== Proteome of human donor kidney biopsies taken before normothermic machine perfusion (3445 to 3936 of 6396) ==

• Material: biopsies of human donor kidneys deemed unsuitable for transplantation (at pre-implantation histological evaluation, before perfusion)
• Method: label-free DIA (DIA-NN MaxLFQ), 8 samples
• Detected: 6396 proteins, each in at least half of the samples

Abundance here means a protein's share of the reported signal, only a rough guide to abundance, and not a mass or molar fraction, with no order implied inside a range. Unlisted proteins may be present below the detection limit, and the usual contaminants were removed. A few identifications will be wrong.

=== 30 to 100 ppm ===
• AAK1 AP2-associated protein kinase 1
• ABCB6 ATP-binding cassette sub-family B member 6
• ACAP2 Arf-GAP with coiled-coil, ANK repeat and PH domain-containing protein 2
• ACAT2 Acetyl-CoA acetyltransferase, cytosolic
• AGXT Alanine--glyoxylate aminotransferase
• ALPL Alkaline phosphatase, tissue-nonspecific isozyme
• ANXA13 Annexin A13
• APLP2 Amyloid beta precursor like protein 2
• ARFIP1 Arfaptin-1
• ARHGAP35 Rho GTPase-activating protein 35
• ARID1B AT-rich interactive domain-containing protein 1B
• ARIH2 E3 ubiquitin-protein ligase ARIH2
• ARL6IP4 ADP-ribosylation factor-like protein 6-interacting protein 4
• ASAP2 Arf-GAP with SH3 domain, ANK repeat and PH domain-containing protein 2
• ATG16L1 Autophagy-related protein 16-1
• ATP2A3 Sarcoplasmic/endoplasmic reticulum calcium ATPase 3
• BCAS3 BCAS3 microtubule associated cell migration factor
• BRCC3 Lys-63-specific deubiquitinase BRCC36
• CA1 Carbonic anhydrase 1
• CASP7 Caspase-7
• CC2D1A Coiled-coil and C2 domain-containing protein 1A
• CCDC51 Mitochondrial potassium channel
• CELF1 CUGBP Elav-like family member 1
• CEP43 Centrosomal protein 43
• CHAMP1 Chromosome alignment-maintaining phosphoprotein 1
• CHMP5 Charged multivesicular body protein 5
• CHMP7 Charged multivesicular body protein 7
• CHUK Inhibitor of nuclear factor kappa-B kinase subunit alpha
• CLCC1 Chloride channel CLIC-like protein 1
• CLP1 Polyribonucleotide 5'-hydroxyl-kinase Clp1
• CMA1 Chymase
• COL3A1 Collagen alpha-1(III) chain
• CPNE8 Copine-8
• CPSF1 Cleavage and polyadenylation specificity factor subunit 1
• CROCC Rootletin
• CSTF3 Cleavage stimulation factor subunit 3
• CYP20A1 Cytochrome P450 20A1
• CZIB CXXC motif containing zinc binding protein
• DCAF13 DDB1- and CUL4-associated factor 13
• DCTPP1 dCTP pyrophosphatase 1
• DDN Dendrin
• DHCR7 7-dehydrocholesterol reductase
• DHX36 ATP-dependent DNA/RNA helicase DHX36
• DIAPH2 Protein diaphanous homolog 2
• DIP2B Disco-interacting protein 2 homolog B
• DNAJC2 DnaJ homolog subfamily C member 2
• DPYD Dihydropyrimidine dehydrogenase [NADP(+)]
• DTNB Dystrobrevin beta
• DYNC2H1 Cytoplasmic dynein 2 heavy chain 1
• EFNB1 Ephrin-B1
• EMILIN2 EMILIN-2
• ERAP2 Endoplasmic reticulum aminopeptidase 2
• ERGIC3 Endoplasmic reticulum-Golgi intermediate compartment protein 3
• FABP5 Fatty acid-binding protein 5
• FAM107B Protein FAM107B
• FAM8A1 Protein FAM8A1
• FHIP2A FHF complex subunit HOOK interacting protein 2A
• FNDC3A Fibronectin type-III domain-containing protein 3A
• FXN Frataxin, mitochondrial
• FXR1 RNA-binding protein FXR1
• GALNT1 Polypeptide N-acetylgalactosaminyltransferase 1
• GBP4 Guanylate-binding protein 4
• GLRX5 Glutaredoxin-related protein 5, mitochondrial
• GLT8D1 Glycosyltransferase 8 domain-containing protein 1
• GLUL Glutamine synthetase
• GNAO1 Guanine nucleotide-binding protein G(o) subunit alpha
• GOLGA3 Golgin subfamily A member 3
• GOSR2 Golgi SNAP receptor complex member 2
• GPAT4 Glycerol-3-phosphate acyltransferase 4
• GPC6 Glypican-6
• GRWD1 Glutamate-rich WD repeat-containing protein 1
• GSDME Gasdermin-E
• GSTA4 Glutathione S-transferase A4
• GTF3C3 General transcription factor 3C polypeptide 3
• GTPBP1 GTP-binding protein 1
• GUK1 Guanylate kinase
• HBS1L HBS1-like protein
• HDDC2 5'-deoxynucleotidase HDDC2
• HIBADH 3-hydroxyisobutyrate dehydrogenase, mitochondrial
• IL1RAP Interleukin-1 receptor accessory protein
• IMPDH2 Inosine-5'-monophosphate dehydrogenase 2
• INSR Insulin receptor
• INTS10 Integrator complex subunit 10
• ITGB6 Integrin beta-6
• ITIH1 Inter-alpha-trypsin inhibitor heavy chain H1
• KIF21A Kinesin-like protein KIF21A
• KIF3B Kinesin-like protein KIF3B
• LBR Delta(14)-sterol reductase LBR
• LPCAT2 Lysophosphatidylcholine acyltransferase 2
• LUC7L Putative RNA-binding protein Luc7-like 1
• MBNL1 Muscleblind-like protein 1
• MFN1 Mitofusin-1
• MOCS1 Molybdenum cofactor biosynthesis protein 1
• MPDZ Multiple PDZ domain protein
• MRPL2 Large ribosomal subunit protein uL2m
• MRPL23 Large ribosomal subunit protein uL23m
• MRPL41 Large ribosomal subunit protein mL41
• MTFR1L Mitochondrial fission regulator 1-like
• MTMR3 Phosphatidylinositol-3,5-bisphosphate 3-phosphatase MTMR3
• MTPAP Poly(A) RNA polymerase, mitochondrial
• NADSYN1 Glutamine-dependent NAD(+) synthetase
• NDUFAF5 Arginine-hydroxylase NDUFAF5, mitochondrial
• NEK7 Serine/threonine-protein kinase Nek7
• NFIA Nuclear factor 1 A-type
• NLRX1 NLR family member X1
• NMI N-myc-interactor
• NOP2 28S rRNA (cytosine(4447)-C(5))-methyltransferase
• NRBP2 Nuclear receptor-binding protein 2
• NT5DC1 5'-nucleotidase domain-containing protein 1
• NUP43 Nucleoporin Nup43
• NXF1 Nuclear RNA export factor 1
• OS9 Protein OS-9
• P3H2 Prolyl 3-hydroxylase 2
• PARP9 Protein mono-ADP-ribosyltransferase PARP9
• PARVB Beta-parvin
• PATL1 Protein PAT1 homolog 1
• PCID2 PCI domain-containing protein 2
• PCM1 Pericentriolar material 1 protein
• PDS5A Sister chromatid cohesion protein PDS5 homolog A
• PEX3 Peroxisomal biogenesis factor 3
• PFDN2 Prefoldin subunit 2
• PHKB Phosphorylase b kinase regulatory subunit beta
• PIGK GPI-anchor transamidase
• PIK3R1 Phosphatidylinositol 3-kinase regulatory subunit alpha
• PKN1 Serine/threonine-protein kinase N1
• PLCB3 1-phosphatidylinositol 4,5-bisphosphate phosphodiesterase beta-3
• PNPLA8 Calcium-independent phospholipase A2-gamma
• POGLUT1 Protein O-glucosyltransferase 1
• POLR1C DNA-directed RNA polymerases I and III subunit RPAC1
• POLR3F DNA-directed RNA polymerase III subunit RPC6
• POTEI POTE ankyrin domain family member I
• PPCDC Phosphopantothenoylcysteine decarboxylase
• PPP4R1 Serine/threonine-protein phosphatase 4 regulatory subunit 1
• PPP4R3A Serine/threonine-protein phosphatase 4 regulatory subunit 3A
• PRDX2 Peroxiredoxin-2
• PRKCI Protein kinase C iota type
• PRUNE1 Exopolyphosphatase PRUNE1
• PSMD10 26S proteasome non-ATPase regulatory subunit 10
• PTPN9 Tyrosine-protein phosphatase non-receptor type 9
• QSOX1 Sulfhydryl oxidase 1
• RABIF Guanine nucleotide exchange factor MSS4
• RALBP1 RalA-binding protein 1
• RARS2 Probable arginine--tRNA ligase, mitochondrial
• RBBP9 Serine hydrolase RBBP9
• RBCK1 RanBP-type and C3HC4-type zinc finger-containing protein 1
• RBM12B RNA-binding protein 12B
• RCL1 RNA 3'-terminal phosphate cyclase-like protein
• REG1A Lithostathine-1-alpha
• RFC2 Replication factor C subunit 2
• RHPN2 Rhophilin-2
• RNF20 E3 ubiquitin-protein ligase BRE1A
• RP2 Protein XRP2
• RRS1 Ribosome biogenesis regulatory protein homolog
• SAA4 Serum amyloid A-4 protein
• SGPL1 Sphingosine-1-phosphate lyase 1
• SH3KBP1 SH3 domain-containing kinase-binding protein 1
• SLC25A21 Mitochondrial 2-oxodicarboxylate carrier
• SLC25A23 Mitochondrial adenyl nucleotide antiporter SLC25A23
• SLC6A12 Sodium- and chloride-dependent betaine transporter
• SLC8A1 Sodium/calcium exchanger 1
• SLCO2A1 Solute carrier organic anion transporter family member 2A1
• SMARCD2 SWI/SNF-related matrix-associated actin-dependent regulator of chromatin subfamily D member 2
• SMARCE1 SWI/SNF-related matrix-associated actin-dependent regulator of chromatin subfamily E member 1
• SNW1 SNW domain-containing protein 1
• SORL1 Sortilin-related receptor
• SPARC SPARC
• SPECC1L Cytospin-A
• SRP54 Signal recognition particle subunit SRP54
• SRSF5 Serine/arginine-rich splicing factor 5
• STAM Signal transducing adapter molecule 1
• STK38 Serine/threonine-protein kinase 38
• STMN1 Stathmin
• SYAP1 Synapse-associated protein 1
• TMEM106B Transmembrane protein 106B
• TMEM120A Transmembrane protein 120A
• TMF1 TATA element modulatory factor
• TMUB1 Transmembrane and ubiquitin-like domain-containing protein 1
• TNPO2 Transportin-2
• TOR1AIP2 Torsin-1A-interacting protein 2
• TPCN1 Two pore channel protein 1
• TRIP11 Thyroid receptor-interacting protein 11
• TRMT1L tRNA (guanine(27)-N(2))-dimethyltransferase
• TRPM4 Transient receptor potential cation channel subfamily M member 4
• TUBGCP4 Gamma-tubulin complex component 4
• U2SURP U2 snRNP-associated SURP motif-containing protein
• UBAC2 Ubiquitin-associated domain-containing protein 2
• UBFD1 Ubiquitin domain-containing protein UBFD1
• UBR1 E3 ubiquitin-protein ligase UBR1
• UMPS Uridine 5'-monophosphate synthase
• USP2 Ubiquitin carboxyl-terminal hydrolase 2
• VMA21 Vacuolar ATPase assembly integral membrane protein VMA21
• VPS37A Vacuolar protein sorting-associated protein 37A
• WDR36 WD repeat-containing protein 36
• WNK1 Serine/threonine-protein kinase WNK1
• XPNPEP3 Xaa-Pro aminopeptidase 3
• YLPM1 YLP motif-containing protein 1
• ZNF598 E3 ubiquitin-protein ligase ZNF598

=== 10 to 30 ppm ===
• AADAT Kynurenine/alpha-aminoadipate aminotransferase, mitochondrial
• ABCC3 ATP-binding cassette sub-family C member 3
• ABCC4 ATP-binding cassette sub-family C member 4
• ABCF3 ATP-binding cassette sub-family F member 3
• ACOX3 Peroxisomal acyl-coenzyme A oxidase 3
• ACSL6 Long-chain-fatty-acid--CoA ligase 6
• ADCK1 AarF domain-containing protein kinase 1
• ADCK5 Uncharacterized aarF domain-containing protein kinase 5
• ADGRF5 Adhesion G protein-coupled receptor F5
• AKAP1 A-kinase anchor protein 1, mitochondrial
• AKAP10 A-kinase anchor protein 10, mitochondrial
• AKAP8 A-kinase anchor protein 8
• ALDH3B1 Aldehyde dehydrogenase family 3 member B1
• ALG14 UDP-N-acetylglucosamine transferase subunit ALG14
• APPBP2 Amyloid protein-binding protein 2
• ARHGAP24 Rho GTPase-activating protein 24
• ARHGAP6 Rho GTPase-activating protein 6
• ARHGEF17 Rho guanine nucleotide exchange factor 17
• ARHGEF18 Rho guanine nucleotide exchange factor 18
• ARHGEF2 Rho guanine nucleotide exchange factor 2
• ARMC10 Armadillo repeat-containing protein 10
• ARMH3 Armadillo-like helical domain-containing protein 3
• ARSD Arylsulfatase D
• ASPG 60 kDa lysophospholipase
• ATE1 Arginyl-tRNA--protein transferase 1
• ATG7 Ubiquitin-like modifier-activating enzyme ATG7
• ATP11A Phospholipid-transporting ATPase IH
• ATP11C Phospholipid-transporting ATPase IG
• ATP7A Copper-transporting ATPase 1
• ATP8A1 Phospholipid-transporting ATPase IA
• B3GAT3 Galactosylgalactosylxylosylprotein 3-beta-glucuronosyltransferase 3
• BCAS2 Pre-mRNA-splicing factor SPF27
• BECN1 Beclin-1
• BICD2 Protein bicaudal D homolog 2
• BLOC1S5 Biogenesis of lysosome-related organelles complex 1 subunit 5
• BOP1 Ribosome biogenesis protein BOP1
• C1GALT1 Glycoprotein-N-acetylgalactosamine 3-beta-galactosyltransferase 1
• CCDC25 Coiled-coil domain-containing protein 25
• CCDC47 PAT complex subunit CCDC47
• CCDC8 Coiled-coil domain-containing protein 8
• CCNY Cyclin-Y
• CD209 CD209 antigen
• CD9 CD9 antigen
• CDC16 Cell division cycle protein 16 homolog
• CDK18 Cyclin-dependent kinase 18
• CDK6 Cyclin-dependent kinase 6
• CEP131 Centrosomal protein of 131 kDa
• CFHR5 Complement factor H-related protein 5
• CHMP1A Charged multivesicular body protein 1a
• CMPK2 UMP-CMP kinase 2, mitochondrial
• CNOT10 CCR4-NOT transcription complex subunit 10
• COMMD7 COMM domain-containing protein 7
• COX6A1 Cytochrome c oxidase subunit 6A1, mitochondrial
• CPS1 Carbamoyl-phosphate synthase [ammonia], mitochondrial
• CPSF3 Cleavage and polyadenylation specificity factor subunit 3
• CRELD2 Protein disulfide isomerase CRELD2
• CSNK1D Casein kinase I isoform delta
• CTBS Di-N-acetylchitobiase
• CTR9 RNA polymerase-associated protein CTR9 homolog
• CYP27B1 25-hydroxyvitamin D-1 alpha hydroxylase, mitochondrial
• CYP4F11 Cytochrome P450 4F11
• CYTH3 Cytohesin-3
• DDX20 Probable ATP-dependent RNA helicase DDX20
• DDX54 ATP-dependent RNA helicase DDX54
• DDX56 Probable ATP-dependent RNA helicase DDX56
• DHX16 Pre-mRNA-splicing factor ATP-dependent RNA helicase DHX16
• DIS3L2 DIS3-like exonuclease 2
• DNAJB1 DnaJ homolog subfamily B member 1
• DNM3 Dynamin-3
• DOCK4 Dedicator of cytokinesis protein 4
• DPP6 A-type potassium channel modulatory protein DPP6
• EDF1 Endothelial differentiation-related factor 1
• EFL1 Elongation factor-like GTPase 1
• EIF2B2 Translation initiation factor eIF2B subunit beta
• ELAC2 Zinc phosphodiesterase ELAC protein 2
• ELP1 Elongator complex protein 1
• EMC9 ER membrane protein complex subunit 9
• EMG1 Ribosomal RNA small subunit methyltransferase NEP1
• ENDOG Endonuclease G, mitochondrial
• ENO3 Beta-enolase
• ENPP6 Glycerophosphocholine cholinephosphodiesterase ENPP6
• ENTPD2 Ectonucleoside triphosphate diphosphohydrolase 2
• FAM162A Protein FAM162A
• FAM169A Soluble lamin-associated protein of 75 kDa
• FAM83H Protein FAM83H
• FAM98A Protein FAM98A
• FASTKD2 FAST kinase domain-containing protein 2, mitochondrial
• FBXO2 F-box only protein 2
• FDFT1 Squalene synthase
• FEZ2 Fasciculation and elongation protein zeta-2
• FGL2 Fibroleukin
• FHL2 Four and a half LIM domains protein 2
• FIS1 Mitochondrial fission 1 protein
• FMNL2 Formin-like protein 2
• FNDC3B Fibronectin type III domain-containing protein 3B
• FTO Alpha-ketoglutarate-dependent dioxygenase FTO
• GALC Galactocerebrosidase
• GALNT4 Polypeptide N-acetylgalactosaminyltransferase 4
• GALT Galactose-1-phosphate uridylyltransferase
• GAR1 H/ACA ribonucleoprotein complex subunit 1
• GFM2 Ribosome-releasing factor 2, mitochondrial
• GGA1 ADP-ribosylation factor-binding protein GGA1
• GIMAP7 GTPase IMAP family member 7
• GLCE D-glucuronyl C5-epimerase
• GNPDA2 Glucosamine-6-phosphate deaminase 2
• GOLPH3L Golgi phosphoprotein 3-like
• GPT2 Alanine aminotransferase 2
• GRK2 Beta-adrenergic receptor kinase 1
• GTPBP6 Putative GTP-binding protein 6
• HBG2 Hemoglobin subunit gamma-2
• HDAC11 Histone deacetylase 11
• HMG20A High mobility group protein 20A
• HNRNPLL Heterogeneous nuclear ribonucleoprotein L-like
• HPGD 15-hydroxyprostaglandin dehydrogenase [NAD(+)]
• HSPA6 Heat shock 70 kDa protein 6
• HYI Putative hydroxypyruvate isomerase
• IFIT3 Interferon-induced protein with tetratricopeptide repeats 3
• IFT25 Intraflagellar transport protein 25 homolog
• IGHG2 Immunoglobulin heavy constant gamma 2
• IGKV2D-29 Immunoglobulin kappa variable 2D-29
• IL4I1 L-amino-acid oxidase
• INTS14 Integrator complex subunit 14
• INTS4 Integrator complex subunit 4
• IPO9 Importin-9
• IRAG2 Inositol 1,4,5-triphosphate receptor associated 2
• IRAK4 Interleukin-1 receptor-associated kinase 4
• ISCA1 Iron-sulfur cluster assembly 1 homolog, mitochondrial
• ISCU Iron-sulfur cluster assembly enzyme ISCU
• ITCH E3 ubiquitin-protein ligase Itchy homolog
• ITGA8 Integrin alpha-8
• ITGB2 Integrin beta-2
• IVNS1ABP Influenza virus NS1A-binding protein
• KPNA3 Importin subunit alpha-4
• KRI1 Protein KRI1 homolog
• KYNU Kynureninase
• LARP7 La-related protein 7
• LAS1L Ribosomal biogenesis protein LAS1L
• MAN1B1 Endoplasmic reticulum mannosyl-oligosaccharide 1,2-alpha-mannosidase
• MARCHF5 E3 ubiquitin-protein ligase MARCHF5
• MARS2 Methionine--tRNA ligase, mitochondrial
• MCUR1 Mitochondrial calcium uniporter regulator 1
• MED18 Mediator of RNA polymerase II transcription subunit 18
• METTL15 12S rRNA N(4)-cytidine methyltransferase METTL15
• METTL17 Ribosome assembly protein METTL17, mitochondrial
• MICU1 Calcium uptake protein 1, mitochondrial
• MKRN2 E3 ubiquitin-protein ligase makorin-2
• MON2 Protein MON2 homolog
• MRPS24 Small ribosomal subunit protein uS3m
• MRPS25 Small ribosomal subunit protein mS25
• MRTO4 mRNA turnover protein 4 homolog
• MSH2 DNA mismatch repair protein Msh2
• MSMO1 Methylsterol monooxygenase 1
• MTFMT Methionyl-tRNA formyltransferase, mitochondrial
• MTX3 Metaxin-3
• MVD Diphosphomevalonate decarboxylase
• NACC1 Nucleus accumbens-associated protein 1
• NARS2 Asparaginyl-tRNA synthetase
• NBEAL1 Neurobeachin-like protein 1
• NDUFC2 NADH dehydrogenase [ubiquinone] 1 subunit C2
• NIBAN1 Protein Niban 1
• NME6 Nucleoside diphosphate kinase 6
• NMNAT3 Nicotinamide/nicotinic acid mononucleotide adenylyltransferase 3
• NMT1 Glycylpeptide N-tetradecanoyltransferase 1
• NOA1 Nitric oxide-associated protein 1
• NSUN4 5-cytosine rRNA methyltransferase NSUN4
• NUP58 Nucleoporin p58/p45
• OTULINL Inactive ubiquitin thioesterase OTULINL
• P4HA2 Prolyl 4-hydroxylase subunit alpha-2
• PAF1 RNA polymerase II-associated factor 1 homolog
• PAPOLA Poly(A) polymerase alpha
• PARD3 Partitioning defective 3 homolog
• PARN Poly(A)-specific ribonuclease PARN
• PARP12 Protein mono-ADP-ribosyltransferase PARP12
• PARP14 Protein mono-ADP-ribosyltransferase PARP14
• PCMTD1 Protein-L-isoaspartate O-methyltransferase domain-containing protein 1
• PDCD11 Protein RRP5 homolog
• PDE8A High affinity cAMP-specific and IBMX-insensitive 3',5'-cyclic phosphodiesterase 8A
• PDLIM4 PDZ and LIM domain protein 4
• PEX1 Peroxisomal ATPase PEX1
• PHYKPL 5-phosphohydroxy-L-lysine phospho-lyase
• PIEZO1 Piezo-type mechanosensitive ion channel component 1
• PIK3CD Phosphatidylinositol 4,5-bisphosphate 3-kinase catalytic subunit delta isoform
• PLA2G15 Lysosomal phospholipase A and acyltransferase
• PLIN2 Perilipin-2
• PLOD2 Procollagen-lysine,2-oxoglutarate 5-dioxygenase 2
• PNKP Bifunctional polynucleotide phosphatase/kinase
• POLDIP3 Polymerase delta-interacting protein 3
• POLG DNA polymerase subunit gamma-1
• POLR1D DNA-directed RNA polymerases I and III subunit RPAC2
• POMGNT2 Protein O-linked-mannose beta-1,4-N-acetylglucosaminyltransferase 2
• PPP1R12B Protein phosphatase 1 regulatory subunit 12B
• PPP2R1B Serine/threonine-protein phosphatase 2A 65 kDa regulatory subunit A beta isoform
• PRICKLE2 Prickle-like protein 2
• PRKRA Interferon-inducible double-stranded RNA-dependent protein kinase activator A
• PRP4K Serine/threonine-protein kinase PRP4 homolog
• PRXL2B Prostamide/prostaglandin F synthase
• PTPRM Receptor-type tyrosine-protein phosphatase mu
• PURB Transcriptional regulator protein Pur-beta
• PYCARD Apoptosis-associated speck-like protein containing a CARD
• RAB25 Ras-related protein Rab-25
• RAB33B Ras-related protein Rab-33B
• RAB3IL1 Guanine nucleotide exchange factor for Rab-3A
• RABEP2 Rab GTPase-binding effector protein 2
• RABGAP1L Rab GTPase-activating protein 1-like
• RAE1 mRNA export factor RAE1
• RALGAPA1 Ral GTPase-activating protein subunit alpha-1
• RAPGEF3 Rap guanine nucleotide exchange factor 3
• RASA1 Ras GTPase-activating protein 1
• RASA2 Ras GTPase-activating protein 2
• RBM5 RNA-binding protein 5
• RDH12 Retinol dehydrogenase 12
• RGL2 Ral guanine nucleotide dissociation stimulator-like 2
• RIOX1 Ribosomal oxygenase 1
• RNF123 E3 ubiquitin-protein ligase RNF123
• RPS6KB2 Ribosomal protein S6 kinase beta-2
• RPTOR Regulatory-associated protein of mTOR
• RTF1 RNA polymerase-associated protein RTF1 homolog
• SARNP SAP domain-containing ribonucleoprotein
• SBF1 Myotubularin-related protein 5
• SBF2 Myotubularin-related protein 13
• SCO2 Protein SCO2 homolog, mitochondrial
• SCYL1 N-terminal kinase-like protein
• SEC11C Signal peptidase complex catalytic subunit SEC11C
• SEC14L2 SEC14-like protein 2
• SEC24D Protein transport protein Sec24D
• SEC62 Translocation protein SEC62
• SH3TC1 SH3 domain and tetratricopeptide repeat-containing protein 1
• SHC1 SHC-transforming protein 1
• SIN3A Paired amphipathic helix protein Sin3a
• SIPA1 Signal-induced proliferation-associated protein 1
• SLC13A2 Solute carrier family 13 member 2
• SLC22A7 Solute carrier family 22 member 7
• SLC25A35 Solute carrier family 25 member 35
• SLC25A44 Solute carrier family 25 member 44
• SLC30A5 Proton-coupled zinc antiporter SLC30A5
• SLC35A4 SLC35A4 upstream open reading frame protein
• SMAD5 Mothers against decapentaplegic homolog 5
• SMU1 WD40 repeat-containing protein SMU1
• SNX18 Sorting nexin-18
• SPECC1 Cytospin-B
• SPTLC2 Serine palmitoyltransferase 2
• SRC Proto-oncogene tyrosine-protein kinase Src
• SRPRB Signal recognition particle receptor subunit beta
• STAU2 Double-stranded RNA-binding protein Staufen homolog 2
• STBD1 Starch-binding domain-containing protein 1
• STON1 Stonin-1
• STRBP Spermatid perinuclear RNA-binding protein
• STX2 Syntaxin-2
• SUMF1 Formylglycine-generating enzyme
• SUPT6H Transcription elongation factor SPT6
• SYK Tyrosine-protein kinase SYK
• SYMPK Symplekin
• TAMM41 Phosphatidate cytidylyltransferase, mitochondrial
• TANC1 Protein TANC1
• TBC1D2B TBC1 domain family member 2B
• TBXAS1 Thromboxane-A synthase
• TCIRG1 V-type proton ATPase 116 kDa subunit a 3
• TGFBRAP1 Transforming growth factor-beta receptor-associated protein 1
• TIPRL TIP41-like protein
• TLE3 Transducin-like enhancer protein 3
• TLR3 Toll-like receptor 3
• TMEM256 Transmembrane protein 256
• TMEM63B Mechanosensitive cation channel TMEM63B
• TNFSF10 Tumor necrosis factor ligand superfamily member 10
• TOR1B Torsin-1B
• TRA2A Transformer-2 protein homolog alpha
• TRABD TraB domain-containing protein
• TRAPPC11 Trafficking protein particle complex subunit 11
• TRAPPC2L Trafficking protein particle complex subunit 2-like protein
• TRAPPC3 Trafficking protein particle complex subunit 3
• TRIM2 Tripartite motif-containing protein 2
• TRIOBP TRIO and F-actin-binding protein
• TRMU Mitochondrial tRNA-specific 2-thiouridylase 1
• TSR1 Pre-rRNA-processing protein TSR1 homolog
• TTC7B Tetratricopeptide repeat protein 7B
• TXNDC12 Thioredoxin domain-containing protein 12
• TXNL4A Thioredoxin-like protein 4A
• TYW5 tRNA wybutosine-synthesizing protein 5
• UBE4B Ubiquitin conjugation factor E4 B
• UBTD2 Ubiquitin domain-containing protein 2
• VPS39 Vam6/Vps39-like protein
• VPS41 Vacuolar protein sorting-associated protein 41 homolog
• WASHC3 WASH complex subunit 3
• XPO5 Exportin-5
• XRCC4 DNA repair protein XRCC4
• YEATS2 YEATS domain-containing protein 2
• YTHDC2 3'-5' RNA helicase YTHDC2
• YTHDF1 YTH domain-containing family protein 1
• ZC3H7A Zinc finger CCCH domain-containing protein 7A
• ZC3H7B Zinc finger CCCH domain-containing protein 7B
• ZDHHC13 Palmitoyltransferase ZDHHC13
• ZFYVE16 Zinc finger FYVE domain-containing protein 16
• ZGPAT Zinc finger CCCH-type with G patch domain-containing protein
• ZNF638 Zinc finger protein 638
• ZNG1B Zinc-regulated GTPase metalloprotein activator 1B